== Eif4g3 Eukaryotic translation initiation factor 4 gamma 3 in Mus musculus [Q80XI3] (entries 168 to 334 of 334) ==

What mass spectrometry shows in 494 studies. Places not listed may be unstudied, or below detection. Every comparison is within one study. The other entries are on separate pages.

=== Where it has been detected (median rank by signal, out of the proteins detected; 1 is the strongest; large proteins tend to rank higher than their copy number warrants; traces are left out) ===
thymus; no. 3300 of 7900 (2 studies, 2100 to 4400)
brown adipose tissue; no. 2500 of 4700 (6 studies, 750 to 4100)
neuroblastoma tumor; no. 3400 of 8200 (2 studies, 2500 to 4200)
CD4+ T cells; no. 3200 of 7100 (6 studies, 1500 to 4100)
hypothalamus; no. 3000 of 6300 (6 studies, 1900 to 3600)
macrophages; no. 2800 of 5500 (2 studies, 2700 to 2900)
primary myoblasts; no. 2900 of 6000 (1 study)
cancer-associated fibroblasts; no. 2800 of 5500 (1 study)
splenic red pulp macrophages; no. 3100 of 6400 (1 study)
femur; no. 3000 of 6200 (1 study)
alveolar type 2 cells; no. 2400 of 3700 (1 study)
epididymal white adipose tissue; no. 2900 of 5500 (4 studies, 2700 to 4400)
gastruloids; no. 2900 of 5500 (1 study)
NIH-3T3 cells; no. 3300 of 6800 (3 studies, 2300 to 3700)
stomach; no. 3500 of 7700 (3 studies, 2400 to 4200)
late 1-cell embryo; no. 2900 of 5200 (2 studies, 2600 to 3100)
MII oocytes; no. 2900 of 5200 (2 studies, 2700 to 3100)
pelvis; no. 3200 of 6100 (1 study)
hepatoma cells; no. 3800 of 8600 (1 study)
forearm bone; no. 3200 of 6400 (1 study)
thoracic aorta; no. 3600 of 7900 (1 study)
circle of Willis; no. 2600 of 4000 (1 study)
intestine; no. 3600 of 7800 (2 studies, 3000 to 4200)
retinal progenitor cells; no. 2800 of 4700 (1 study)
subcutaneous white adipose tissue; no. 3200 of 6100 (3 studies, 2500 to 3600)
soleus muscle; no. 2900 of 5000 (3 studies, 2700 to 3300)
marginal zone B cells; no. 2900 of 4900 (1 study)
splenic marginal zone B cells; no. 2900 of 4900 (1 study)
right atrium; no. 3100 of 5500 (2 studies, 2900 to 3300)
immortalized bone marrow-derived macrophages; no. 3100 of 5400 (2 studies, 2900 to 3200)
preCFU-E bone marrow progenitors; no. 2800 of 4400 (1 study)
pluripotent stem cells; no. 3500 of 7000 (1 study)
embryonic stem cells; no. 3100 of 5400 (10 studies, middle half 2200 to 3300)
preMegE bone marrow progenitors; no. 2800 of 4200 (1 study)
cultured microglia; no. 3600 of 7000 (1 study)
peritoneal mast cells; no. 2900 of 4700 (1 study)
Hoxb8 progenitor cells; no. 2900 of 4800 (1 study)
LM3 cells; no. 3200 of 5800 (1 study)
BV-2 cells; no. 3600 of 7100 (2 studies, 2300 to 5000)
left atrium; no. 3100 of 5300 (2 studies, 3000 to 3200)
Paneth cells (Mus musculus with Salmonella enterica); no. 2900 of 4600 (1 study)
Hoxb8-derived neutrophils; no. 2700 of 3900 (1 study)
right ventricle; no. 3100 of 4900 (2 studies)
proximal colon; no. 3400 of 5900 (1 study)
Paneth cells; no. 3000 of 4600 (1 study)
ileum; no. 3500 of 6100 (1 study)
left ventricle; no. 3200 of 4900 (3 studies, 3100 to 3400)
distal colon; no. 3500 of 6000 (1 study)
bone marrow monocytes; no. 3000 of 4200 (1 study)
sciatic nerve; no. 3800 of 6700 (4 studies, 2000 to 4400)
mIMCD3 cells; no. 3600 of 5500 (1 study)
pancreatic cancer organoids; no. 3500 of 5100 (1 study)
lung adenocarcinoma cells; no. 3700 of 5500 (1 study)
BMA3.1A7 cells; no. 3700 of 5500 (1 study)
intestinal epithelial cells; no. 4300 of 7300 (1 study)
colon epithelium (Mus musculus with Citrobacter rodentium); no. 4100 of 6300 (1 study)
small cell lung cancer cells; no. 4000 of 5700 (1 study)

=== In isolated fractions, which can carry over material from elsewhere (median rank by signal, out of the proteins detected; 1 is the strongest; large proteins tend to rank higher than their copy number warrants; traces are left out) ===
brain and spinal cord, myelin; no. 130 of 4400 (1 study)
cerebral cortex, cytosol; no. 500 of 8200 (1 study)
cortical cultures, culture medium; no. 310 of 2500 (1 study)
testis, 80S ribosomes; no. 250 of 1400 (1 study)
hippocampus, cytosol; no. 680 of 7800 (1 study)
cerebral cortex, synaptoneurosomes; no. 740 of 8600 (1 study)
C2C12 cells, cytoplasm; no. 880 of 6900 (1 study)
brain, membranes; no. 710 of 3900 (1 study)
cerebral cortex, synaptosomes; no. 1000 of 8100 (1 study)
hippocampus, synaptosomes; no. 1200 of 8100 (1 study)
J774 macrophages, light membranes; no. 790 of 3100 (1 study)
small intestinal epithelial cells, cytosol; no. 1100 of 4900 (1 study)
liver, extracellular matrix; no. 840 of 2800 (1 study)
spinal cord, insoluble fraction; no. 1000 of 3800 (1 study)
gastrocnemius muscle, soluble fraction; no. 1100 of 4300 (1 study)
mesothelial cells, cytosol; no. 1100 of 4200 (1 study)
retina, membranes; no. 1100 of 4200 (1 study)
pancreas, soluble fraction; no. 1100 of 4000 (1 study)
primary myoblasts, cytoplasm; no. 1100 of 3800 (1 study)
heart left ventricle, soluble fraction; no. 1500 of 5500 (1 study)

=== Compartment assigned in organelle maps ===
cytosol; RAW264.7 cells

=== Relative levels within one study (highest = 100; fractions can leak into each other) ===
microglia 100, cultured microglia 62, BV-2 cells 24
brain 100, kidney 79, liver 49
brain 100, kidney 82, spleen 80, liver 57, down to heart 25
dorsal spinal cord 100, dorsal root ganglion 44, paw skin 14, sciatic nerve 10
fractions of neural stem cells: cytosol 100, whole 82, nucleus 30

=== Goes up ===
primary B cells from mouse lymph nodes | activated vs naive | 2.8x (n=3)
CD19+ B cells sorted from lymph nodes of adult C57BL/6 mice | LPS and IL-4 (24 h) vs naive | 1.8x (n=3)
B cells purified from lymph nodes of adult C57BL/6 mice | anti-CD40 + IL-4 (40 h) vs naive | 1.5x (n=3)
B cells purified from lymph nodes of adult C57BL/6 mice | anti-IgM (40 h) vs naive | 2x (n=3)
B cells purified from lymph nodes of adult C57BL/6 mice | anti-IgM + anti-CD40 (40 h) vs naive | 2x (n=3)
B cells purified from lymph nodes of adult C57BL/6 mice | anti-IgM + anti-CD40 + IL-4 (40 h) vs naive | 2x (n=3)
B cells purified from lymph nodes of adult C57BL/6 mice | anti-IgM + IL-4 (40 h) vs naive | 1.7x (n=3)
membrane fraction of bone marrow cells from INR leukemic mice co-cultured with bone marrow endothelial cells | Compound 27 Elovl1 inhibitor (7 days) vs vehicle | 1.5x (n=3)
mouse embryonic stem cells (E14TG2a) differentiated towards epiblast-like cells | 72 h of epiblast-like cell induction vs untreated | 2.3x (n=4)
mouse E14 embryonic stem cells | mTOR inhibitor (48 h) vs untreated | 3.5x (n=3)
mouse embryonic stem cell-derived gastruloids | 72 h vs 0 h | 1.5x (n=3)
mouse embryonic stem cell-derived gastruloids | 96 h vs 0 h | 2.1x (n=3)
mouse embryonic stem cell-derived gastruloids | 120 h vs 0 h | 1.8x (n=3)
hippocampus of adult mice | type 2 diabetes (DMSO vehicle) vs healthy control | 1.5x (n=4)
inguinal white adipose tissue of adult male C57BL/6J mice | high-fat diet-induced obesity vs chow-fed control | 1.5x (n=5)
livers of adult female mice after 24 h fasting | hepatocyte Tsc1 knockout with RagA GTP vs wild type | 1.8x (n=4)
liver of mice | liver-specific Lonp1 knockout vs wild type | 1.6x (n=3)
sorted blood reticulocytes of mice | Ube2h conditional knockout vs wild type | 1.3x (n=3)
sorted blood reticulocytes of mice | Maea conditional knockout (Vav1-Cre) vs wild type | 1.4x (n=2)

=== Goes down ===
Ly6C-high CD11b-low monocytes (homeostatic osteoclast precursors) sorted from bone marrow of mice | chronic inflammation vs control, in CD11b-low precursors | 1.5x (n=4)
decellularized extracellular matrix of colon from mice | DSS colitis day 80 vs healthy | 1.7x (n=5)
mouse embryonic fibroblasts and early iPSC colonies during reprogramming with Yamanaka factors | CYLD-deficient vs wild-type, day 4 of reprogramming | 1.6x (n=3)
mouse embryonic stem cells (E14TG2a) differentiated towards epiblast-like cells | 24 h of epiblast-like cell induction vs untreated | 7.1x (n=4)
mouse embryonic stem cells (E14TG2a) differentiated towards epiblast-like cells | 48 h of epiblast-like cell induction vs untreated | 2.6x (n=4)
mouse oocytes and preimplantation embryos | late 2-cell embryo vs late 1-cell embryo | 2.5x (n=3)
outer nuclear layer of retinas from 2.5-month-old mice | rod-specific Vhl knockout vs control | 2.6x (n=6)
testes of adult mice | Mov10l1 conditional knockout vs littermate control | 1.7x (n=5)
testis of six-week-old male C57 mice | NHWD870 (4 mg/kg, 3 weeks) vs untreated | 1.3x (n=3)

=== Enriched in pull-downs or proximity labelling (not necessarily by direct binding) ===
biotin-labeled proteins enriched from mouse cerebellum after in vivo photo-proximity labeling with labeling reagent 2 | Nb381-DBF (GRID2-targeted) vs MBF-COOH photosensitizer | quantified only in Nb381-DBF (n=2)
anti-FLAG pull-downs from Eif4a2-knockout mouse embryonic stem cells | FLAG-Eif4a2 isoform 1 pull-down vs empty FLAG vector | quantified only in Eif4a2 iso1 (n=3)
co-immunoprecipitations from mouse N2A cells expressing HA-tagged human SFPQ variants or empty vector | wild-type SFPQ pull-down vs empty vector | 3.2x (n=4)
co-immunoprecipitations from mouse N2A cells expressing HA-tagged human SFPQ variants or empty vector | altSFPQ pull-down vs empty vector | 4.3x (n=4)
co-immunoprecipitations from mouse N2A cells expressing HA-tagged human SFPQ variants or empty vector | NLS-truncated SFPQ pull-down vs empty vector | 4.1x (n=4)
co-immunoprecipitations from mouse N2A cells expressing HA-tagged human SFPQ variants or empty vector | wild-type SFPQ pull-down vs empty vector, both under oxidative stress | 2.3x (n=4); this study has 2 more such comparisons
nucleic acid affinity pull-downs from lysates of mouse RAW 264.7 macrophages | 5' cap0 dsRNA vs 5' hydroxyl dsRNA | 330x (n=4)
streptavidin pull-downs from ventral midbrain of adult mice with APEX2 expressed in dopaminergic neurons | APEX2 labeling vs APEX2-negative control | quantified only in VM APEX2 (n=4)

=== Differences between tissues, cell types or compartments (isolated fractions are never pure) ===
Mus musculus | brain capillary fraction vs whole brain lysate | 1.9x lower (n=4)
Mus musculus | isolated brain endothelial cells vs full brain tissue | 2x lower (n=4)
Mus musculus | dorsal spinal cord vs dorsal root ganglia | 2.3x higher (n=6)
FACS-sorted cells from mouse embryonic stem cell-derived gastruloids | BFP-positive vs reporter-negative cells | 1.9x lower (n=3)
Mus musculus nuclear extract | kidney vs liver, ZT4 | 1.6x higher (n=3)
Mus musculus nuclear extract | kidney vs liver, ZT7 | 2.2x higher (n=3)
Mus musculus nuclear extract | kidney vs liver, ZT10 | 1.7x higher (n=3)
Mus musculus | liver vs brain | 1.5x lower (n=2)
Mus musculus | liver vs brain | 2.1x lower (n=2)
Mus musculus nuclear extract | lung vs liver, ZT7 | 1.7x higher (n=3)
Mus musculus nuclear extract | lung vs liver, ZT10 | 2x higher (n=3)
mouse neural stem cells | nucleus vs whole cell input | 2.6x lower (n=4)
mouse neural stem cells | nucleus vs cytosol | 3.3x lower (n=4)

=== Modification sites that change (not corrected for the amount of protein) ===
S1126 phosphorylation (Q80XI3): hippocampus of adult male C57BL/6N mice | pilocarpine-induced status epilepticus vs mock treatment, both 4 h after, diazepam given to both | 1.8x lower (n=4)
S1151 phosphorylation (Q80XI3): quiescent primary lung fibroblasts from mice, grown to confluence in culture | 32 °C vs 37 °C, both in 350 mOsm/l medium | 1.4x higher (n=2)
S1151 phosphorylation (Q80XI3): mouse NMuMG mammary epithelial cells stably expressing the indicated construct | Fgfr2 lacking exon 18 overexpression vs GFP | 1.8x higher (n=4)
S164 phosphorylation (Q80XI3): 3T3-L1 adipocytes differentiated in culture from fibroblasts | insulin stimulation vs no insulin, both untreated | 2.9x lower (n=4)
S164 phosphorylation (Q80XI3): mouse 3T3-L1 adipocytes differentiated in culture | LY2090314 (100 nM, 20 min) vs DMSO | quantified only in DMSO control (n=4)
S164 phosphorylation (Q80XI3): mouse 3T3-L1 adipocytes differentiated in culture | insulin (100 nM, 10 min) vs no insulin, in control cells | 2.5x lower (n=6)
S164 phosphorylation (Q80XI3): mouse 3T3-L1 adipocytes differentiated in culture | insulin (100 nM, 10 min) vs no insulin, in MPQ-treated cells | 2x lower (n=4)
S164 phosphorylation (Q80XI3): mouse 3T3-L1 adipocytes differentiated in culture | chronic insulin vs untreated, both insulin-stimulated | 2.1x higher (n=4)
S164 phosphorylation (Q80XI3): mouse Ba/F3 pro-B cells expressing JAK2 | JAK2 V617F vs wild-type JAK2, both untreated | 2x lower (n=4)
S164 phosphorylation (Q80XI3): cultured hippocampal neurons from mouse embryos (DIV21) | high KCl (56 mM, 5 min) vs low KCl (5.6 mM, 5 min) | 1.6x lower (n=4)
S267 phosphorylation (Q80XI3): mouse Ba/F3 pro-B cells expressing JAK2 | JAK2 V617F vs wild-type JAK2, both untreated | 1.6x lower (n=4)
S281 phosphorylation (Q80XI3): cultured hippocampal neurons from mouse embryos (DIV21) | high KCl (56 mM, 5 min) vs low KCl (5.6 mM, 5 min) | 1.4x lower (n=4)
S284 phosphorylation (Q80XI3): mouse 3T3-L1 adipocytes differentiated in culture | insulin (100 nM, 10 min) vs no insulin, in dexamethasone-treated cells | 2.6x higher (n=4)
S314 phosphorylation (Q80XI3): mouse Ba/F3 cells expressing FLT3-ITD with the insertion in the juxtamembrane domain | quizartinib (24 h) vs untreated | 2.1x lower (n=4)
S436 phosphorylation (Q80XI3): 3T3-L1 adipocytes differentiated in culture from fibroblasts | BCNU and auranofin (2 h) vs untreated, both stimulated with insulin | 1.8x higher (n=4)
S436 phosphorylation (Q80XI3): 3T3-L1 adipocytes differentiated in culture from fibroblasts | insulin stimulation vs no insulin, both untreated | 2.2x higher (n=4)
S436 phosphorylation (Q80XI3): mouse 3T3-L1 adipocytes differentiated in culture | insulin (100 nM, 10 min) vs no insulin, in control cells | 2.5x higher (n=6)
S436 phosphorylation (Q80XI3): mouse 3T3-L1 adipocytes differentiated in culture | insulin (100 nM, 10 min) vs no insulin, in dexamethasone-treated cells | 2.4x higher (n=4)
S436 phosphorylation (Q80XI3): mouse 3T3-L1 adipocytes differentiated in culture | insulin (100 nM, 10 min) vs no insulin, in MPQ-treated cells | 2.2x higher (n=4)
S436 phosphorylation (Q80XI3): mouse 3T3-L1 adipocytes differentiated in culture | chronic insulin vs untreated, both insulin-stimulated | 2.6x lower (n=4)
S436 phosphorylation (Q80XI3): mouse Ba/F3 pro-B cells expressing JAK2 V617F | MEK inhibitor vs DMSO | 6.8x lower (n=4)
S436 phosphorylation (Q80XI3): mouse Ba/F3 cells expressing FLT3-ITD with the insertion in the juxtamembrane domain | quizartinib (24 h) vs untreated | 2.1x lower (n=4)
S436 phosphorylation (Q80XI3): cultured hippocampal neurons from mouse embryos (DIV21) | high KCl (56 mM, 5 min) vs low KCl (5.6 mM, 5 min) | 1.8x lower (n=4)
S436 phosphorylation (Q80XI3): quiescent primary lung fibroblasts from mice, grown to confluence in culture | 32 °C vs 37 °C, both in 350 mOsm/l medium | 1.5x lower (n=2)
S472 phosphorylation (Q80XI3): mouse Ba/F3 pro-B cells expressing JAK2 V617F | Ybx1 shRNA knockdown vs non-targeting shRNA | 1.8x lower (n=4)
S490 phosphorylation (Q80XI3): mouse Hepa 1-6 hepatoma cells | 11,12-EET vs DMSO vehicle, 5 min | 2.2x lower (n=4)
S699 phosphorylation (Q80XI3): cultured hippocampal neurons from mouse embryos (DIV21) | high KCl (56 mM, 5 min) vs low KCl (5.6 mM, 5 min) | 2.4x lower (n=4)
S755 phosphorylation (Q80XI3): quiescent primary lung fibroblasts from mice, grown to confluence in culture | 32 °C vs 37 °C, both in 350 mOsm/l medium | 3.4x lower (n=2)
T168 phosphorylation (Q80XI3): mouse Ba/F3 pro-B cells expressing JAK2 | JAK2 V617F vs wild-type JAK2, both untreated | 1.9x lower (n=4)
T168 phosphorylation (Q80XI3): mouse Ba/F3 pro-B cells expressing JAK2 | EPO vs untreated, wild-type JAK2 | 2x lower (n=4)
T168 phosphorylation (Q80XI3): mouse Ba/F3 pro-B cells expressing JAK2 | ruxolitinib and EPO vs EPO alone, wild-type JAK2 | 2x higher (n=4)
T401 phosphorylation (Q80XI3): mouse Ba/F3 pro-B cells expressing JAK2 | ruxolitinib and EPO vs EPO alone, wild-type JAK2 | quantified only in WT EPO (n=4)
T417 phosphorylation (Q80XI3): mouse Ba/F3 cells expressing FLT3-ITD with the insertion in the juxtamembrane domain | quizartinib (24 h) vs untreated | 3.2x lower (n=4)
T441 phosphorylation (Q80XI3): mouse 3T3-L1 adipocytes differentiated in culture | TNF vs untreated, both insulin-stimulated | 1.7x lower (n=4)
T441 phosphorylation (Q80XI3): mouse 3T3-L1 adipocytes differentiated in culture | TNF vs untreated, both unstimulated | 2.3x lower (n=4)